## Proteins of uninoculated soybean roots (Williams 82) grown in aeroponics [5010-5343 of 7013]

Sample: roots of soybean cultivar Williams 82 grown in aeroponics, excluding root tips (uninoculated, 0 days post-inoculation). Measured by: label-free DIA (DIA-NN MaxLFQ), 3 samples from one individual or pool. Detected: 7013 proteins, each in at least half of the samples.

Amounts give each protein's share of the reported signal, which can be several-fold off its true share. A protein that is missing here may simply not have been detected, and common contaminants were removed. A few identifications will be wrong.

* GLYMA_02G272700, Molybdopterin biosynthesis protein CNX1: 21 ppm
* LOC100794510, SHSP domain-containing protein: 21 ppm
* LOC100527917, Outer envelope pore protein 21, chloroplastic: 21 ppm
* LOC100788737, Uncharacterized protein: 21 ppm
* LOC100818610, Purple acid phosphatase: 21 ppm
* LOC100779436, Protein WEAK CHLOROPLAST MOVEMENT UNDER BLUE LIGHT 1: 21 ppm
* GLYMA_08G201000, Paf1 complex subunit Cdc73 N-terminal domain-containing protein: 21 ppm
* LOC100789477, MHD domain-containing protein: 21 ppm
* A0A0R0IL89, Alpha-galactosidase: 21 ppm
* A0A0R0IGV3, glucan endo-1,3-beta-D-glucosidase: 21 ppm
* LOC100817294, Uncharacterized protein: 21 ppm
* LOC100791502, Flavonoid 3'-monooxygenase: 21 ppm
* LOC100305648, Signal peptidase complex subunit 2: 21 ppm
* LOC100806185, Uncharacterized protein: 21 ppm
* LOC100778978, Pseudouridine synthase I TruA alpha/beta domain-containing protein: 21 ppm
* GLYMA_17G200600, CWF21 domain-containing protein: 21 ppm
* LOC100811899, UDP-glucose:glycoprotein glucosyltransferase: 21 ppm
* GLYMA_U041700, Acid phosphatase: 21 ppm
* A0A0R0I0V8, PWWP domain-containing protein: 21 ppm
* I1L6Z9, EGF-like calcium-binding domain-containing protein: 21 ppm
* A0A0R0I2H0, DNA-directed RNA polymerase III subunit RPC3: 21 ppm
* LOC100820244, J domain-containing protein: 21 ppm
* GLYMA_17G022300, Chromatin structure-remodeling complex protein SYD: 21 ppm
* LOC100499794, 16 kDa subunit of oxygen evolving system of photosystem II: 21 ppm
* LOC100803899, Uncharacterized protein: 21 ppm
* I1M989, Transmembrane 9 superfamily member: 21 ppm
* LOC100790412, ABC transporter domain-containing protein: 21 ppm
* LOC100811645, Uncharacterized protein: 21 ppm
* LOC100777623, Cytochrome P450 monooxygenase: 21 ppm
* GLYMA_11G171400, Asparagine synthetase [glutamine-hydrolyzing]: 21 ppm
* A0A0R0FX98, BAR domain-containing protein: 21 ppm
* LOC100803802, WEB family protein: 21 ppm
* GLYMA_08G197100, Peptidase M20 dimerisation domain-containing protein: 21 ppm
* GLYMA_05G047400, AAA+ ATPase domain-containing protein: 21 ppm
* LOC100783774, Phosphotransferase: 21 ppm
* LOC100789856, TOG domain-containing protein: 21 ppm
* LOC100814953, Metal-nicotianamine transporter YSL7: 21 ppm
* A0A0R0L5F3, K Homology domain-containing protein: 21 ppm
* PAP4, Purple acid phosphatase: 21 ppm
* GLYMA_19G182000, Orn/DAP/Arg decarboxylase 2 N-terminal domain-containing protein: 21 ppm
* GLYMA_18G023600, Laccase: 21 ppm
* GLYMA_16G217300, Uncharacterized protein: 20 ppm
* K7KI82, Uncharacterized protein: 20 ppm
* CYP7, Peptidyl-prolyl cis-trans isomerase: 20 ppm
* A0A0R0F9M4, Peptidase S49 domain-containing protein: 20 ppm
* LOC100777431, Uncharacterized protein: 20 ppm
* LOC100815424, YbaK/aminoacyl-tRNA synthetase-associated domain-containing protein: 20 ppm
* LOC100795195, Subtilisin-like protease: 20 ppm
* LOC100811537, Flavin-containing monooxygenase: 20 ppm
* K7MTE1, Uncoupling protein: 20 ppm
* LOC100499791, CHCH domain-containing protein: 20 ppm
* A0A0R0L9T9, 40S ribosomal protein S4: 20 ppm
* LOC100776447, Ubiquitin-like domain-containing protein: 20 ppm
* GLYMA_19G217700, Stachyose synthase: 20 ppm
* C6SW39, DNA-directed RNA polymerase RBP11-like dimerisation domain-containing protein: 20 ppm
* LOC100808621, Transmembrane protein 184C: 20 ppm
* A0A0R0JVW6, Methyltransferase type 11 domain-containing protein: 20 ppm
* LOC100811632, Peptidase A1 domain-containing protein: 20 ppm
* LOC100796941, Isoaspartyl peptidase/L-asparaginase 2: 20 ppm
* LOC100776402, GB1/RHD3-type G domain-containing protein: 20 ppm
* A0A0R0FD34, Dynamin-related protein 1E: 20 ppm
* I1JZE9, AB hydrolase-1 domain-containing protein: 20 ppm
* LOC100818163, RCK N-terminal domain-containing protein: 20 ppm
* DHFR-TS, Bifunctional dihydrofolate reductase-thymidylate synthase: 20 ppm
* LOC100781113, indole-3-acetaldehyde oxidase: 20 ppm
* LOC100811690, AB hydrolase-1 domain-containing protein: 20 ppm
* LOC100782067, proline--tRNA ligase: 20 ppm
* LOC100788998, DEK-C domain-containing protein: 20 ppm
* I1NH57, Inositol polyphosphate-related phosphatase domain-containing protein: 20 ppm
* rps1, Ribosomal protein S1: 20 ppm
* LOC100170753, Peroxisomal 3-hydroxyacyl-CoA dehydrogenase-like protein: 20 ppm
* LOC100802973, Large ribosomal subunit protein uL1c: 20 ppm
* LOC100796276, FAD-binding PCMH-type domain-containing protein: 20 ppm
* A0A0R0H7B6, RING-type domain-containing protein: 20 ppm
* LOC100809750, Chromatin-remodeling complex ATPase: 20 ppm
* LOC100812980, Exocyst subunit Exo70 family protein: 20 ppm
* LOC100780360, SLH domain-containing protein: 20 ppm
* LOC100814261, Subtilisin-like protease: 20 ppm
* GLYMA_03G118400, CCR4-NOT transcription complex subunit 1: 20 ppm
* LOC100793104, Cellulose synthase: 20 ppm
* A0A0R0L611, Fatty acid hydroxylase domain-containing protein: 20 ppm
* A0A0R0I0S2, Thioredoxin domain-containing protein: 20 ppm
* GLYMA_12G013100, SHSP domain-containing protein: 20 ppm
* GLYMA_04G179800, LIM zinc-binding domain-containing protein: 20 ppm
* I1NCV9, 65-kDa microtubule-associated protein 6: 20 ppm
* LOC100803694, Exocyst subunit Exo70 family protein: 20 ppm
* GLYMA_16G034600, Protein kinase domain-containing protein: 20 ppm
* LOC100791096, Dephospho-CoA kinase: 20 ppm
* GLYMA_16G080700, Uncharacterized protein: 20 ppm
* LOC100786635, Glycosyltransferase: 20 ppm
* LOC100784349, CBS domain-containing protein: 20 ppm
* LOC100816222, AB hydrolase-1 domain-containing protein: 20 ppm
* A0A0R0IIN8, Amidase domain-containing protein: 20 ppm
* LOC100814849, Uncharacterized protein: 20 ppm
* LOC100808289, VQ domain-containing protein: 20 ppm
* K7N361, Lipase: 20 ppm
* GLYMA_17G138600, transaldolase: 20 ppm
* LOC547943, Aspartic proteinase: 20 ppm
* LOC100799031, BURP domain-containing protein: 20 ppm
* LOC100802117, Dolichol-phosphate mannosyltransferase subunit 1: 20 ppm
* LOC100809706, Peptidase A1 domain-containing protein: 20 ppm
* LOC100786167, Metallo-beta-lactamase domain-containing protein: 20 ppm
* LOC100808574, RNA helicase: 20 ppm
* A0A0R0HUG2, Aromatic amino acid beta-eliminating lyase/threonine aldolase domain-containing protein: 20 ppm
* LOC100499893, Peptide-methionine (R)-S-oxide reductase: 20 ppm
* LOC100815240, Protein arginine N-methyltransferase: 20 ppm
* GLYMA_11G163000, Small ribosomal subunit protein mS29: 20 ppm
* LOC100811048, CRAL-TRIO domain-containing protein: 20 ppm
* LOC100777658, RRM domain-containing protein: 20 ppm
* LOC100305570, Uncharacterized protein: 20 ppm
* LOC100776524, Calreticulin: 20 ppm
* A0A0R0HN81, U1 small nuclear ribonucleoprotein C: 20 ppm
* LOC100817860, RPW8 domain-containing protein: 20 ppm
* A0A0R0EKH1, Fungal lipase-like domain-containing protein: 20 ppm
* A0A0R0JAW2, DUF4005 domain-containing protein: 20 ppm
* rps3, Small ribosomal subunit protein uS3m: 20 ppm
* A0A0R0IQU1, YTH domain-containing family protein: 20 ppm
* LOC100787129, t-SNARE coiled-coil homology domain-containing protein: 20 ppm
* LOC100781597, Protein kinase domain-containing protein: 20 ppm
* LOC100798975, Aldose 1-epimerase: 20 ppm
* LOC100787276, Acetyltransferase: 20 ppm
* A0A0R0IW32, SART-1 family protein: 20 ppm
* LOC100527028, Uncharacterized protein: 20 ppm
* I1K193, C3HC-type domain-containing protein: 20 ppm
* Glyma18g48580, Subtilisin-like protease Glyma18g48580: 20 ppm
* I1J7C0, AUGMIN subunit 7: 20 ppm
* A0A0R0G6P4, BHLH domain-containing protein: 20 ppm
* A0A0R0K8U9, CUE domain-containing protein: 20 ppm
* A0A0R0GJP9, Mitochondrial acidic protein MAM33: 20 ppm
* LOC100781090, RNA helicase: 20 ppm
* GLYMA_12G205900, Aminotransferase class I/classII domain-containing protein: 20 ppm
* LOC100814032, Mitochondrial adenine nucleotide transporter ADNT1: 20 ppm
* LOC100818371, C2 domain-containing protein: 20 ppm
* LOC100787602, DNA/RNA-binding domain-containing protein: 20 ppm
* I1LAK9, hydroxyethylthiazole kinase: 20 ppm
* A0A0R0KDY5, WPP domain-interacting protein: 20 ppm
* GLYMA_01G180400, SCP domain-containing protein: 20 ppm
* GLYMA_04G002700, Uncharacterized protein: 20 ppm
* C6TFQ5, EF-hand domain-containing protein: 20 ppm
* LOC100776620, Molybdate transporter 2: 20 ppm
* LOC100527623, UspA domain-containing protein: 20 ppm
* LOC100800382, EGF-like calcium-binding domain-containing protein: 20 ppm
* GLYMA_05G133100, HECT-type E3 ubiquitin transferase: 20 ppm
* A0A0R0F9G3, BHLH domain-containing protein: 20 ppm
* LOC100812843, non-specific serine/threonine protein kinase: 20 ppm
* LOC100777899, HECT-type E3 ubiquitin transferase: 20 ppm
* LOC100801739, PCI domain-containing protein: 20 ppm
* I1JYP9, K Homology domain-containing protein: 20 ppm
* LOC100791987, Indole-3-acetic acid-amido synthetase GH3.6: 20 ppm
* LOC100814793, BRISC and BRCA1-A complex member 2: 20 ppm
* GLYMA_19G124300, RING-type domain-containing protein: 19 ppm
* LOC100798761, Histone deacetylation protein Rxt3: 19 ppm
* LOC100790801, Serine/threonine-protein phosphatase 2A 55 kDa regulatory subunit B: 19 ppm
* GLYMA_11G107200, L-ascorbate peroxidase: 19 ppm
* A0A0R4J3N8, Aluminum-activated malate transporter 9: 19 ppm
* I1JQT4, RNA helicase: 19 ppm
* LOC100782977, (S)-2-hydroxy-acid oxidase: 19 ppm
* LOC100810976, CBS domain-containing protein: 19 ppm
* LOC100797001, X8 domain-containing protein: 19 ppm
* GLYMA_11G081000, MsrB domain-containing protein: 19 ppm
* LOC100784577, Beta-adaptin-like protein: 19 ppm
* LOC100799136, D-isomer specific 2-hydroxyacid dehydrogenase NAD-binding domain-containing protein: 19 ppm
* A0A0R0J7C6, Carboxypeptidase: 19 ppm
* LOC100792672, Subtilisin-like protease SBT5.3: 19 ppm
* A0A0R0IQ79, Rab-GAP TBC domain-containing protein: 19 ppm
* LOC100527472, DNA/RNA-binding protein Alba-like domain-containing protein: 19 ppm
* LOC100781100, Serine-threonine kinase receptor-associated protein: 19 ppm
* GSTU43, Glutathione S-transferase: 19 ppm
* LOC100811660, TIP41-like protein: 19 ppm
* LOC100782782, Aminotransferase class V domain-containing protein: 19 ppm
* A0A0R0KAJ9, CCZ1/INTU/HSP4 first Longin domain-containing protein: 19 ppm
* GLYMA_09G198300, HMG box domain-containing protein: 19 ppm
* LOC100796721, glucan endo-1,3-beta-D-glucosidase: 19 ppm
* GLYMA_20G065900, Heat shock 70 kDa protein 17: 19 ppm
* LOC100812820, Peroxidase: 19 ppm
* LOC100803922, Cytochrome P450 71A1: 19 ppm
* A0A0R0IZU0, UBA domain-containing protein: 19 ppm
* LOC100815624, Uncharacterized protein: 19 ppm
* GSTT2, Theta class glutathione S-transferase: 19 ppm
* LOC100526914, EF-hand domain-containing protein: 19 ppm
* GLYMA_08G217000, Mitochondrial glycoprotein: 19 ppm
* A0A0R0INL8, GTP cyclohydrolase II domain-containing protein: 19 ppm
* LOC100794903, GBF-interacting protein 1 N-terminal domain-containing protein: 19 ppm
* C0M0P6, non-specific serine/threonine protein kinase: 19 ppm
* LOC100784022, Protein SGT1 homolog: 19 ppm
* I1KUB5, Uncharacterized protein: 19 ppm
* LOC100527822, Tubulin-specific chaperone A: 19 ppm
* A0A0R0K2F5, MaoC-like domain-containing protein: 19 ppm
* A0A0R0HTF1, RNA-polymerase II-associated protein 3-like C-terminal domain-containing protein: 19 ppm
* I1JS15, Bifunctional fucokinase/fucose pyrophosphorylase: 19 ppm
* LOC100805556, Citrate synthase: 19 ppm
* LOC100816879, monodehydroascorbate reductase (NADH): 19 ppm
* I1JEZ2, Eukaryotic translation initiation factor 2A: 19 ppm
* I1JDV8, Metallo-beta-lactamase domain-containing protein: 19 ppm
* LOC100785229, Long-chain-fatty-acid--CoA ligase: 19 ppm
* A0A0R0IB42, HSF-type DNA-binding domain-containing protein: 19 ppm
* GLYMA_05G011600, Protein kinase domain-containing protein: 19 ppm
* LOC100781799, Vacuolar protein sorting-associated protein: 19 ppm
* I1L5L2, SPARK domain-containing protein: 19 ppm
* I1J4H2, non-specific serine/threonine protein kinase: 19 ppm
* LOC100795521, FAD/NAD(P)-binding domain-containing protein: 19 ppm
* LOC100807315, Ubiquitin carboxyl-terminal hydrolase: 19 ppm
* LOC100812215, CCR4-NOT transcription complex subunit 10: 19 ppm
* I1K4M6, C2 domain-containing protein: 19 ppm
* LOC100776984, Pyruvate kinase: 19 ppm
* LOC100805656, DAGKc domain-containing protein: 19 ppm
* LOC100811640, AB hydrolase-1 domain-containing protein: 19 ppm
* GLYMA_15G270100, Uncharacterized protein: 19 ppm
* LOC100792376, Peptidase S9 prolyl oligopeptidase catalytic domain-containing protein: 19 ppm
* C6T078, 60S ribosomal protein L35: 19 ppm
* LOC100784181, AAA+ ATPase domain-containing protein: 19 ppm
* LOC100805319, B30.2/SPRY domain-containing protein: 19 ppm
* LOC100805783, Golgi to ER traffic protein 4 homolog: 19 ppm
* LOC100813188, GYF domain-containing protein: 19 ppm
* LOC100787657, Mediator of RNA polymerase II transcription subunit 22a: 19 ppm
* RCA11, Ribulose bisphosphate carboxylase/oxygenase activase, chloroplastic: 19 ppm
* LOC100804582, Pentacotripeptide-repeat region of PRORP domain-containing protein: 19 ppm
* LOC100806175, U-box domain-containing protein: 19 ppm
* LOC100777802, Myosin-17-like: 19 ppm
* A0A0R0K1L6, EF-hand domain-containing protein: 19 ppm
* A0A0R0L253, BI1-like protein: 19 ppm
* I1MS95, VWFA domain-containing protein: 19 ppm
* LOC100815584, 5'-nucleotidase: 19 ppm
* nad1, NADH-ubiquinone oxidoreductase chain 1: 19 ppm
* I1K7T6, Phospholipid/glycerol acyltransferase domain-containing protein: 19 ppm
* LOC100801294, Protein kinase domain-containing protein: 19 ppm
* GLYMA_18G283200, Uncharacterized protein: 19 ppm
* LOC100786059, Amidase domain-containing protein: 19 ppm
* A0A0R0HT50, Paladin: 19 ppm
* LOC100804158, UspA domain-containing protein: 19 ppm
* GLYMA_14G030000, Peptidase A1 domain-containing protein: 19 ppm
* A0A0R0EQL0, CASTOR/POLLUX/SYM8 ion channel conserved domain-containing protein: 19 ppm
* LOC100818821, Nudix hydrolase domain-containing protein: 19 ppm
* LOC100778145, glycerophosphodiester phosphodiesterase: 19 ppm
* LOC100808667, Selenoprotein F: 19 ppm
* LOC100800039, RNA helicase: 19 ppm
* A0A0R0J4A0, Uncharacterized protein: 19 ppm
* LOC100799465, t-SNARE coiled-coil homology domain-containing protein: 19 ppm
* LOC100809309, Uncharacterized protein: 19 ppm
* ITPK1, Inositol-tetrakisphosphate 1-kinase 1: 19 ppm
* LOC100500257, Uncharacterized protein: 19 ppm
* LOC100802752, Glycosyltransferase 2-like domain-containing protein: 19 ppm
* LOC100804971, Senescence domain-containing protein: 19 ppm
* LOC100807012, Heparanase-like protein 1: 19 ppm, detected in 2 of 3
* A0A0R0GJG2, Glycosyltransferase: 19 ppm
* LOC100807691, Glycosyltransferase: 19 ppm
* C6TC87, C2H2-type domain-containing protein: 19 ppm
* LOC100817569, C2H2-type domain-containing protein: 19 ppm
* LOC100789077, Peptidase M20 dimerisation domain-containing protein: 19 ppm
* LOC100782992, Importin subunit alpha: 18 ppm
* LOC100800590, Uncharacterized protein: 18 ppm
* LOC100791309, SH3 domain-containing protein: 18 ppm
* I1MEZ1, Eukaryotic translation initiation factor 4E-1: 18 ppm
* LOC100795713, VHS domain-containing protein: 18 ppm
* LOC100802120, Ubiquitin carboxyl-terminal hydrolase: 18 ppm
* I1KH58, Katanin p60 ATPase-containing subunit A1: 18 ppm
* GLYMA_07G095000, non-specific serine/threonine protein kinase: 18 ppm
* I1MVJ2, DUF1640 domain-containing protein: 18 ppm
* GLYMA_03G230600, DUF538 family protein: 18 ppm
* LOC100782357, Uncharacterized protein: 18 ppm
* LOC100305594, UspA domain-containing protein: 18 ppm
* GLYMA_15G192800, Uncharacterized protein: 18 ppm
* GLYMA_15G133600, Rhodanese domain-containing protein: 18 ppm
* A0A0R0KC14, Thioredoxin domain-containing protein: 18 ppm
* LOC100777145, Glutamine-dependent NAD(+) synthetase: 18 ppm
* LOC100779945, Protein GPR107: 18 ppm
* LOC100817281, OPA3-like protein: 18 ppm
* LOC100527237, Uncharacterized protein: 18 ppm
* LOC100818805, Uncharacterized protein: 18 ppm
* A0A0R0H1V0, Beta-glucosidase: 18 ppm, detected in 2 of 3
* I1MFD1, Protein kinase domain-containing protein: 18 ppm
* LOC100809275, PH domain-containing protein: 18 ppm
* GLYMA_20G163100, Ornithine cyclodeaminase: 18 ppm
* LOC100779588, Flavonoid 3'-hydroxylase: 18 ppm
* C6TM17, EF-hand domain-containing protein: 18 ppm
* LOC100794072, Putative gamma-glutamylcyclotransferase: 18 ppm
* LOC100802008, Uncharacterized protein: 18 ppm
* LOC100779837, Plastid lipid-associated protein/fibrillin conserved domain-containing protein: 18 ppm
* PHYB, Phytochrome B: 18 ppm
* LOC100794855, NAD(P)-binding domain-containing protein: 18 ppm
* LOC100803142, Chorein N-terminal domain-containing protein: 18 ppm
* GLYMA_01G046200, Haloacid dehalogenase-like hydrolase domain-containing protein 3: 18 ppm
* LOC100809147, Tudor domain-containing protein: 18 ppm
* I1LNF5, RING-type E3 ubiquitin transferase: 18 ppm
* LOC100788700, Uncharacterized protein: 18 ppm
* LOC100797503, Pre-mRNA-splicing factor SLU7: 18 ppm
* PHO1-H9, PHO1: 18 ppm
* GLYMA_06G186900, NADH-ubiquinone reductase complex 1 MLRQ subunit: 18 ppm
* K7KAL6, AP-3 complex subunit beta: 18 ppm
* A0A0R0IMV3, Aspergillus nuclease S1: 18 ppm
* C6SW14, Fiber protein Fb34: 18 ppm
* GLYMA_18G075400, ER membrane protein complex subunit 3: 18 ppm
* LOC100800640, NADPH--cytochrome P450 reductase: 18 ppm
* A0A0R0LDE6, Phospholipid-transporting ATPase: 18 ppm, detected in 2 of 3
* LOC100305969, PHD finger-like domain-containing protein 5B: 18 ppm
* C6SVZ1, Uncharacterized protein: 18 ppm
* GLYMA_10G248900, Uncharacterized protein: 18 ppm
* LOC100783340, COP9 signalosome complex subunit 3: 18 ppm
* GLYMA_07G042000, Nuclear pore complex protein: 18 ppm
* GLYMA_19G207500, OTU domain-containing protein: 18 ppm
* LOC100783972, FAD dependent oxidoreductase domain-containing protein: 18 ppm
* GLYMA_05G134900, Uncharacterized protein: 18 ppm
* A0A0R0JD35, Uncharacterized protein: 18 ppm
* GLYMA_07G092900, 40S ribosomal protein S7: 18 ppm
* LOC100782563, NAB domain-containing protein: 18 ppm
* LOC100795939, GRIP domain-containing protein: 18 ppm
* LOC100794663, NADH:ubiquinone reductase (non-electrogenic): 18 ppm
* LOC100776754, CBS domain-containing protein: 18 ppm
* LOC100777000, UBX domain-containing protein: 18 ppm
* LOC100819950, Uncharacterized protein: 18 ppm
* LOC100782583, AMP-dependent synthetase/ligase domain-containing protein: 18 ppm
* LOC100813644, Uncharacterized protein: 18 ppm
* GLYMA_16G161100, Uncharacterized protein: 18 ppm
* A0A0R0E3I9, NOT2/NOT3/NOT5 C-terminal domain-containing protein: 18 ppm
* I1M8I3, Nucleobase-ascorbate transporter 3: 18 ppm
* LOC100500420, HTH cro/C1-type domain-containing protein: 18 ppm
* GLYMA_20G138800, Cysteine-rich receptor-like protein kinase 29: 18 ppm
* I1KA37, VPS9 domain-containing protein: 18 ppm
* LOC100797338, Soyasaponin III rhamnosyltransferase: 18 ppm
* LOC100796178, Glycosyltransferase: 18 ppm
* A0A0R0FS92, 5'-3' exoribonuclease: 18 ppm
* LOC100802599, Large ribosomal subunit protein bL25 beta domain-containing protein: 18 ppm
* A0A0R0IJ19, Potassium transporter: 18 ppm
* LOC100810029, Rho GDP-dissociation inhibitor 1-like: 18 ppm
* I1KU43, mRNA decay factor PAT1 domain-containing protein: 18 ppm
* GLYMA_09G240800, Thioredoxin domain-containing protein: 18 ppm
* PEPC4, phosphoenolpyruvate carboxylase: 18 ppm
* LOC100819792, non-specific serine/threonine protein kinase: 18 ppm
* GLYMA_05G156900, TOG domain-containing protein: 18 ppm
* A0A0R0F7T3, RRM domain-containing protein: 18 ppm
* I1J6Y3, Protein kinase domain-containing protein: 18 ppm
* LOC100793091, Pyruvate dehydrogenase E1 component subunit alpha: 18 ppm
* LOC100807576, UBX domain-containing protein: 18 ppm
* GLYMA_16G095200, BZIP domain-containing protein: 18 ppm